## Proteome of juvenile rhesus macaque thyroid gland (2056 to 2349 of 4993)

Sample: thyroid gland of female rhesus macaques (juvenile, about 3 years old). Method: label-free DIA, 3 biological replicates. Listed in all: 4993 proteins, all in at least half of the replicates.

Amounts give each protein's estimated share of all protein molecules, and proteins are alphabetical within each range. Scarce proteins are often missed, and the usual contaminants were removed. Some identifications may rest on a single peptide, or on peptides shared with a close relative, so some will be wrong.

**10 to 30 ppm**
A0A1D5QD62; A0A1D5QEH5; A0A1D5QIS1; A0A1D5QMK7; A0A1D5QQW2; A0A1D5QWL9; A0A1D5R120; A0A1D5R216; A0A1D5R3E6; A0A1D5R3L5; A0A1D5R3S2; A0A1D5RAS0; A0A1D5RAS1; A0A1D5RAV0; A0A1D5RAX2; A0A1D5RCT4; A0A1D5RD87; A0A1D5RH88; A0A1D5RHL4.
A0A1D5RHY7; A0A1D5RIA2; A0A1D5RKZ4; ABHD10 (Palmitoyl-protein thioesterase ABHD10, mitochondrial); ABI1 (Abl interactor 1); ABLIM1 (Actin-binding LIM protein 1 isoform b); ACSS3 (Acyl-CoA synthetase short-chain family member 3, mitochondrial); ADAR (Double-stranded RNA-specific adenosine deaminase); ADO (2-aminoethanethiol dioxygenase); AGTRAP (Angiotensin II receptor associated protein); AIP (peptidylprolyl isomerase); ALOX15 (Arachidonate 15-lipoxygenase); ANK2 (Ankyrin 2); AP1M1 (AP-1 complex subunit mu-1); APCS (Pentraxin family member); APPL1 (DCC-interacting protein 13-alpha); ARF3 (peptidylprolyl isomerase); ARF6 (ADP-ribosylation factor 6); ARSB (Arylsulfatase B).
ASS1 (Argininosuccinate synthase); ATP2A3 (Calcium-transporting ATPase); BCL2L13 (BCL2 like 13); C16H17orf49 (BPTF-associated chromatin complex component 1); C1GALT1C1 (C1GALT1-specific chaperone 1); C2 (Complement C2); CAB39 (Calcium-binding protein 39); CANT1 (Soluble calcium-activated nucleotidase 1); CBX3 (Chromobox 3); CD14 (Monocyte differentiation antigen CD14); CD151 (Tetraspanin); CD38 (ADP-ribosyl cyclase/cyclic ADP-ribose hydrolase 1); CD47 (Leukocyte surface antigen CD47); CDC5L (Cell division cycle 5-like protein); CDH4 (Cadherin-4); CFH-L (Complement factor H-like protein); CHDH (Choline dehydrogenase); CHMP2A (Charged multivesicular body protein 2A); CHMP4A (Transmembrane 9 superfamily member).
CIAPIN1 (Anamorsin); CLDN7 (Claudin); COASY (Bifunctional coenzyme A synthase); COMMD1 (COMM domain-containing protein 1); COPS2 (COP9 signalosome complex subunit 2); COQ8A (Atypical kinase COQ8A, mitochondrial); CSNK1D (non-specific serine/threonine protein kinase); CTSH (Pro-cathepsin H); CTSS (Cathepsin K); CYP20A1 (Cytochrome P450 family 20 subfamily A member 1); CYP27A1 (Cytochrome P450 family 27 subfamily A member 1); DAP (Death-associated protein 1); DBT (Dihydrolipoamide acetyltransferase component of pyruvate dehydrogenase complex); DCTN1 (Dynactin subunit 1); DCTN3 (Dynactin subunit 3); DENR (Density-regulated protein); DERL2 (Derlin); DKC1 (H/ACA ribonucleoprotein complex subunit DKC1); DLG1 (Disks large homolog 1).
DNAJA1 (DnaJ homolog subfamily A member 1); DTD1 (D-aminoacyl-tRNA deacylase); EFEMP2 (EGF-containing fibulin-like extracellular matrix protein 2); EGK_01256 (26S proteasome non-ATPase regulatory subunit 4); EGK_02625 (Mitochondrial antiviral-signaling protein); EGK_03404 (G-protein coupled receptor family C group 5 member A); EGK_04130 (Thioredoxin reductase 1, cytoplasmic); EGK_06982 (NLR family member X1); EGK_09900 (Nuclear factor 1); EGK_10076 (Peptidyl-prolyl cis-trans isomerase); EGK_10515 (Tubulin-folding cofactor B); EGK_12823 (Ubiquinone biosynthesis protein); EGK_17166 (Clathrin light chain); EGK_17428 (Creatine kinase U-type, mitochondrial); EGK_17651 (Pyruvate kinase); EGK_17680 (Secretory carrier-associated membrane protein); EGK_18630 (Ig-like domain-containing protein); EGK_18954 (Transcription elongation factor); EIF4EBP3 (Eukaryotic translation initiation factor 4E binding protein 3).
EIF5B (Eukaryotic translation initiation factor 5B); EMILIN1 (EMILIN-1); EXOC1 (Exocyst complex component 1); F6QAL8; F6S1Y6; F6S3E9; F6TG20; F6V6S9; F6W1J6; F6WLV7; F6WZG6; F6XVV5; F6ZD52; F7B194; F7ESS2; F7FA40; F7GUM4; F7GVF3; F7GZ45.
F7HJF7; F7HPF0; F7HQL2; F7HRI3; FAHD1 (Oxaloacetate tautomerase FAHD1, mitochondrial); FAM98A (Family with sequence similarity 98 member A); FBXO7 (F-box only protein 7); FDPS (Farnesyl pyrophosphate synthase); FKBP9 (peptidylprolyl isomerase); GAMT (Guanidinoacetate N-methyltransferase); GCDH (Glutaryl-CoA dehydrogenase, mitochondrial); GET4 (Golgi to ER traffic protein 4 homolog); GNAQ (Guanine nucleotide-binding protein subunit alpha); GOLPH3L (Golgi phosphoprotein 3-like); GPNMB (Transmembrane glycoprotein NMB); GSPT1 (G1 to S phase transition 1); GTF3C4 (Ral transcription factor IIIC subunit 4); GUK1 (Guanylate kinase); HACD3 (Very-long-chain (3R)-3-hydroxyacyl-CoA dehydratase).
HECA (Hdc homolog, cell cycle regulator); HIP1 (Huntingtin-interacting protein 1); HPCAL1 (Hippocalcin-like protein 1); HTATIP2 (Protein HTATIP2); IAH1 (Isoamyl acetate-hydrolyzing esterase 1 homolog); ICA1 (Islet cell autoantigen 1); IDE (Insulin-degrading enzyme); IL1RAP (Interleukin-1 receptor accessory protein); IPO7 (Importin 7); IRF2BP2 (Interferon regulatory factor 2 binding protein 2); ITIH1 (Inter-alpha-trypsin inhibitor heavy chain H1); KIAA0090 (ER membrane protein complex subunit 1); KIF13B (Kinesin family member 13B); KYAT3 (Kynurenine--oxoglutarate transaminase 3); LANCL2 (LanC-like protein 2); LETM1 (Mitochondrial proton/calcium exchanger protein); LGI3 (Leucine rich repeat LGI family member 3); LOC716161 (Thymidine phosphorylase); LOC717946 (U8 snoRNA-decapping enzyme).
LOC721200 (Uncharacterized protein); LRRN4CL (LRRN4 C-terminal like); LSM6 (U6 snRNA-associated Sm-like protein LSm6); LTC4S (Leukotriene C4 synthase); LZIC (Protein LZIC); M6PR (Cation-dependent mannose-6-phosphate receptor); Mamu-DRB1 (MHC class II antigen); MAPRE3 (Microtubule-associated protein RP/EB family member 3); MAT2B (Methionine adenosyltransferase 2 subunit beta); ME3 (Malic enzyme); MEAK7 (MTOR-associated protein MEAK7); MFSD10 (Major facilitator superfamily domain-containing protein 10); MRC1 (Macrophage mannose receptor 1); MRI1 (Methylthioribose-1-phosphate isomerase); MRPS36 (28S ribosomal protein S36, mitochondrial); MSI2 (Musashi RNA binding protein 2); NCKAP1 (Nck-associated protein 1); ND1 (NADH-ubiquinone oxidoreductase chain 1); NDUFB7 (NADH dehydrogenase [ubiquinone] 1 beta subcomplex subunit 7).
NHERF1 (Na(+)/H(+) exchange regulatory cofactor NHE-RF1); NPW (Neuropeptide W); NRDC (Nardilysin); NT5C2 (Cytosolic purine 5'-nucleotidase); NUBP1 (Cytosolic Fe-S cluster assembly factor NUBP1); NUDT21 (Cleavage and polyadenylation specificity factor subunit 5); NUP93 (Nuclear pore complex protein Nup93); OPLAH (5-oxoprolinase); OXR1 (Oxidation resistance protein 1); PACSIN2 (ADP ribosylation factor GTPase activating protein 3); PAPSS2 (3'-phosphoadenosine 5'-phosphosulfate synthase 2); PCCB (Propionyl-CoA carboxylase beta chain, mitochondrial); PDLIM3 (PDZ and LIM domain protein 3); PFKFB2 (6-phosphofructo-2-kinase/fructose-2,6-bisphosphatase 2); PIR (Pirin); PNPO (Pyridoxine-5'-phosphate oxidase); POSTN (Periostin); PPCS (Phosphopantothenate--cysteine ligase); PRMT5 (Protein arginine N-methyltransferase 5).
PRPF8 (Pre-mRNA-processing-splicing factor 8); PRPSAP2 (Phosphoribosyl pyrophosphate synthase-associated protein 2); PSMD3 (26S proteasome non-ATPase regulatory subunit 3); PTCD3 (Small ribosomal subunit protein mS39); PTER (N-acetyltaurine hydrolase); PTGFRN (Prostaglandin F2 receptor negative regulator); PTK7 (Inactive tyrosine-protein kinase 7); PTRHD1 (peptidyl-tRNA hydrolase); PYGL (Alpha-1,4 glucan phosphorylase); RAB1A (RAB1A, member RAS onco family); RANGAP1 (Ran GTPase-activating protein 1); RBMS3 (RNA binding motif single stranded interacting protein 3); RBP1 (Retinol binding protein 1); RECQL (ATP-dependent DNA helicase); RETSAT (All-trans-retinol 13,14-reductase); RUSF1 (RUS family member 1); S100A2 (Protein S100); SCG2 (Secretogranin-2); SDHAF1 (Succinate dehydrogenase assembly factor 1, mitochondrial).
SDSL (L-serine deaminase); SEC62 (Translocation protein SEC62); SF3B4 (Splicing factor 3B subunit 4); SFXN1 (Sidoreflexin); SHMT2 (Serine hydroxymethyltransferase); SMYD5 (Protein-lysine N-trimethyltransferase SMYD5); SNX27 (Sorting nexin-27); STUB1 (E3 ubiquitin-protein ligase CHIP); STXBP3 (Syntaxin binding protein 3); TBL2 (Transducin beta like 2); TFAM (Transcription factor A, mitochondrial); TGFB1I1 (Transforming growth factor beta-1-induced transcript 1 protein); THTPA (Thiamine-triphosphatase); TMEM65 (Transmembrane protein 65); TMT1B (Methyltransferase-like protein 7B); TOMM70 (Mitochondrial import receptor subunit TOM70); TPPP (Tubulin polymerization-promoting protein); TRIM25 (E3 ubiquitin/ISG15 ligase TRIM25); TRIM47 (E3 ubiquitin-protein ligase TRIM47).
TWF2 (Twinfilin actin binding protein 2); TXNRD2 (thioredoxin-disulfide reductase (NADPH)); UBA3 (NEDD8-activating enzyme E1 catalytic subunit); UBE2E1 (E2 ubiquitin-conjugating enzyme); UBL5 (Ubiquitin-like protein 5); UPF1 (Regulator of nonsense transcripts 1); VAPB (VAMP associated protein B and C); VPS11 (Vacuolar protein sorting-associated protein 11 homolog); WBP11 (WW domain-binding protein 11); WIBG (Partner of Y14 and mago isoform 1); WWC3 (WWC family member 3); XPO1 (Exportin-1); YBX3 (Y-box binding protein 3); ZSCAN18 (Zinc finger and SCAN domain containing 18).

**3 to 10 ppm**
A0A0H4LFQ9 (Immunglobulin light chain variable region); A0A1D5Q043; A0A1D5QJJ3; A0A1D5QTZ1; A0A1D5QUY2; ACSM3 (medium-chain acyl-CoA ligase); APIP (Methylthioribulose-1-phosphate dehydratase); APOOL (MICOS complex subunit); ARHGAP18 (Rho GTPase-activating protein 18); C8B (Complement component C8 beta chain); CCAR2 (Cell cycle and apoptosis regulator 2); CD2AP (CD2 associated protein); CHID1 (Chitinase domain-containing protein 1); CLINT1 (Clathrin interactor 1); COPS3 (COP9 signalosome complex subunit 3); COQ3 (Ubiquinone biosynthesis O-methyltransferase, mitochondrial); EGK_14957 (Adenosine 3'-phospho 5'-phosphosulfate transporter 1); EGK_21572 (Di-N-acetylchitobiase); EIF3M (Eukaryotic translation initiation factor 3 subunit M); ELOC (Elongin-C); EWSR1 (RNA-binding protein EWS); F2 (Prothrombin); F6SP91; F6V585; F7H802; F7HT78; GGA2 (Golgi associated, gamma adaptin ear containing, ARF binding protein 2); GGT5 (Glutathione hydrolase 5 proenzyme); GPHN (Gephyrin); HSPH1 (Heat shock protein 105 kDa).
LCN2 (Neutrophil gelatinase-associated lipocalin); LEMD2 (LEM domain-containing protein 2); LOC706710 (Large ribosomal subunit protein mL62); MPI (Mannose-6-phosphate isomerase); MVD (Diphosphomevalonate decarboxylase); NT5C (5'(3')-deoxyribonucleotidase, cytosolic type); NUCB2 (Nucleobindin-2); OSBPL2 (Oxysterol-binding protein); PITHD1 (PITH domain-containing protein 1); RER1 (Protein RER1); RTCA (RNA 3'-terminal phosphate cyclase); SMC1A (Structural maintenance of chromosomes protein); SRPRB (Signal recognition particle receptor subunit beta); SRRM2 (Serine/arginine repetitive matrix 2); ST3GAL6 (Type 2 lactosamine alpha-2,3-sialyltransferase); STK10 (non-specific serine/threonine protein kinase); SUN2 (SUN domain-containing protein 2 isoform b); TRIP6 (Thyroid hormone receptor interactor 6); TUBGCP2 (Gamma-tubulin complex component); UBE2Z (Ubiquitin-conjugating enzyme E2 Z); VCAN (Versican core protein); XAB2 (Pre-mRNA-splicing factor SYF1).